# CDHR2, Cadherin related family member 2, Sus scrofa [A0A5G2RLG3]

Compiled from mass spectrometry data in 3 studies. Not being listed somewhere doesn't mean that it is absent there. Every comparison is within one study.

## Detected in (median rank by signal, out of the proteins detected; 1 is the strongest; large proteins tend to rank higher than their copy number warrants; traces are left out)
  feces (microbial community with Sus scrofa domesticus): #47 of 160 (1 study)
  jejunum: #320 of 3500 (1 study)
  proximal colon: #430 of 3500 (1 study)
  ileum: #620 of 3300 (1 study)
  distal colon: #620 of 3200 (1 study)
  duodenum: #670 of 3500 (1 study)
  kidney: #1200 of 3300 (1 study)
  cecum: #1600 of 3500 (1 study)